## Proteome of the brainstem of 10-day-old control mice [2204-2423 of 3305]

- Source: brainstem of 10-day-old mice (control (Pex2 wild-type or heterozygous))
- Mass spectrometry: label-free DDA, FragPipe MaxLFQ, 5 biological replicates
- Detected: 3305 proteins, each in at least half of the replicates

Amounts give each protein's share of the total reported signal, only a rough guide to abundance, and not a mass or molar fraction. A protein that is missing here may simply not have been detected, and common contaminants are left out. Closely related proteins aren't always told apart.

- Smarcc2 [41 ppm]
- Snrpg [41 ppm, found in 3 of 5]
- Sqstm1 [41 ppm]
- Ptp4a2 [41 ppm]
- Nudcd3 [41 ppm]
- Anxa3 [41 ppm]
- Kcnd2 [41 ppm]
- Mcrip1 [40 ppm]
- Taok1 [40 ppm]
- Faf1 [40 ppm]
- Capns1 [40 ppm]
- Lamb2 [40 ppm, found in 4 of 5]
- Nid1 [40 ppm]
- Cers1 [40 ppm, found in 3 of 5]
- Reep5 [40 ppm, found in 3 of 5]
- Atxn2l [40 ppm]
- Ddc [40 ppm]
- Kctd8 [40 ppm]
- Gmppa [40 ppm]
- Edc4 [40 ppm]
- Cox15 [40 ppm]
- Ncs1 [40 ppm]
- Rabep1 [40 ppm]
- Coro2b [40 ppm]
- Cacna2d3 [40 ppm]
- Dgkq [40 ppm]
- Tdrkh [40 ppm]
- Acbd3 [40 ppm]
- Arsb [40 ppm]
- Magi1 [40 ppm]
- Rcc2 [40 ppm]
- Rab39b [39 ppm]
- Cpped1 [39 ppm, found in 4 of 5]
- Acin1 [39 ppm]
- Sorcs2 [39 ppm]
- Rasgrp2 [39 ppm]
- Arpc1b [39 ppm]
- Coro7 [39 ppm]
- Srrt [39 ppm]
- Cyfip1 [39 ppm]
- Ppp1r11 [39 ppm]
- Eml4 [39 ppm]
- Eif1ax [39 ppm]
- Pitrm1 [39 ppm]
- Grsf1 [39 ppm]
- Tbcd [39 ppm]
- Dnajc3 [39 ppm]
- Pick1 [39 ppm]
- Mrps23 [39 ppm]
- Gpaa1 [39 ppm]
- Mark1 [39 ppm]
- Gamt [39 ppm]
- Rasgrf1 [39 ppm]
- Mtfr1l [39 ppm]
- Pfas [39 ppm]
- Smu1 [39 ppm]
- Ncoa5 [39 ppm]
- Maged1 [39 ppm]
- Pde4d [39 ppm]
- Ndufb1 [39 ppm, found in 4 of 5]
- Crtac1 [39 ppm]
- Letmd1 [38 ppm]
- Degs1 [38 ppm]
- Vps45 [38 ppm]
- Fundc2 [38 ppm, found in 3 of 5]
- Mon2 [38 ppm]
- Nagk [38 ppm]
- Tars3 [38 ppm]
- Dnajb4 [38 ppm]
- Cops4 [38 ppm]
- Kng1 [38 ppm]
- Cpt2 [38 ppm]
- Matn4 [38 ppm]
- Ankfy1 [38 ppm]
- Ranbp3 [38 ppm]
- Tprg1l [38 ppm]
- Eif2b5 [38 ppm]
- Snrnp40 [38 ppm]
- Prmt8 [38 ppm]
- Rab33a [38 ppm, found in 4 of 5]
- Snta1 [38 ppm]
- Hapln4 [38 ppm]
- Reep2 [38 ppm]
- Ndufb8 [38 ppm]
- Pclo [38 ppm]
- Sel1l [38 ppm]
- Rogdi [38 ppm]
- Nasp [38 ppm]
- Srp54 [38 ppm]
- Nap1l5 [38 ppm]
- Fbxo22 [38 ppm]
- Nrbp1 [38 ppm]
- Ttc1 [38 ppm]
- Aprt [38 ppm]
- Naa50 [38 ppm, found in 4 of 5]
- Tcea1 [38 ppm]
- Thsd7a [38 ppm]
- Rock2 [38 ppm]
- Myo1c [38 ppm, found in 4 of 5]
- Zfr [38 ppm]
- Lactb [38 ppm]
- Dpp8 [38 ppm]
- Spock2 [38 ppm]
- Abhd6 [38 ppm]
- Vti1b [38 ppm]
- Nup93 [38 ppm]
- Osbpl2 [38 ppm]
- Pithd1 [38 ppm]
- Cpne3 [38 ppm]
- Tpr [38 ppm]
- Sec61a2 [37 ppm]
- Elp2 [37 ppm]
- Baiap2 [37 ppm, found in 4 of 5]
- Mrpl45 [37 ppm, found in 4 of 5]
- Tbce [37 ppm]
- Ilk [37 ppm]
- Celf1 [37 ppm]
- Rap1gap2 [37 ppm]
- Rlbp1 [37 ppm]
- Maob [37 ppm]
- Apool [37 ppm]
- Nt5c3a [37 ppm]
- Nt5c2 [37 ppm]
- Bag5 [37 ppm, found in 4 of 5]
- Srsf10 [37 ppm]
- Metap1 [37 ppm]
- Drg1 [37 ppm]
- Fgf12 [37 ppm, found in 4 of 5]
- Selenof [37 ppm, found in 4 of 5]
- Emb [37 ppm, found in 4 of 5]
- Setd3 [37 ppm]
- Gtpbp1 [37 ppm]
- Kif3a [37 ppm]
- Adrm1 [37 ppm]
- Clpp [36 ppm, found in 4 of 5]
- Mtfp1 [36 ppm]
- Rab27b [36 ppm]
- Bax [36 ppm]
- Naa10 [36 ppm]
- Cntn2 [36 ppm]
- Enah [36 ppm]
- Pcna [36 ppm]
- Hdgfl2 [36 ppm]
- Tbc1d10b [36 ppm]
- Ephx1 [36 ppm]
- Phyhip [36 ppm, found in 4 of 5]
- Lrrc57 [36 ppm]
- Vps16 [36 ppm]
- Fgf1 [36 ppm]
- Nudt9 [36 ppm]
- Golph3 [36 ppm]
- Lamc1 [36 ppm]
- Hsd17b7 [36 ppm]
- Timm29 [36 ppm]
- Sort1 [36 ppm]
- Acbd5 [36 ppm]
- Elmo1 [36 ppm]
- Asap2 [36 ppm]
- Ythdf1 [36 ppm]
- Cryzl1 [36 ppm]
- Tmem87a [36 ppm]
- Ssrp1 [36 ppm]
- Ppp2r2d [36 ppm]
- Ppp1r12a [36 ppm]
- Adpgk [36 ppm]
- Nova2 [36 ppm]
- Gpx7 [36 ppm]
- Clstn1 [36 ppm]
- Ero1a [36 ppm]
- Vps36 [36 ppm]
- Nmt2 [36 ppm]
- Tapt1 [36 ppm]
- Htt [36 ppm]
- Armcx3 [35 ppm]
- Hbs1l [35 ppm]
- Ctsa [35 ppm]
- Cbs [35 ppm]
- Kpna6 [35 ppm]
- Gbe1 [35 ppm]
- Washc2 [35 ppm]
- Endog [35 ppm]
- Fsd1l [35 ppm]
- Exoc5 [35 ppm]
- Ppm1h [35 ppm]
- Tecpr1 [35 ppm]
- Plcg1 [35 ppm]
- Strn4 [35 ppm]
- Galc [35 ppm]
- Asap1 [35 ppm]
- Ptcd3 [35 ppm, found in 4 of 5]
- Vwa8 [35 ppm]
- Armc6 [35 ppm]
- Acot11 [35 ppm]
- Pdlim5 [35 ppm]
- Ampd2 [35 ppm]
- Pnpo [35 ppm]
- FAM120A [35 ppm]
- Grm5 [35 ppm]
- Rab11fip5 [35 ppm]
- Ppm1f [35 ppm]
- Cdc42ep4 [35 ppm]
- Hnmt [35 ppm]
- Sparc [35 ppm]
- Pck2 [35 ppm]
- Pym1 [35 ppm]
- Abhd4 [34 ppm]
- Bicd1 [34 ppm, found in 4 of 5]
- Nacad [34 ppm]
- Mrps30 [34 ppm, found in 4 of 5]
- Dnajb1 [34 ppm]
- Rab12 [34 ppm]
- Srrm1 [34 ppm]
- Cap2 [34 ppm]
- Mtx1 [34 ppm]
- Ckm [34 ppm, found in 3 of 5]
- Avl9 [34 ppm]
- Ache [34 ppm]
- Wasf3 [34 ppm]
- Arfgef3 [34 ppm]
- Micu3 [34 ppm]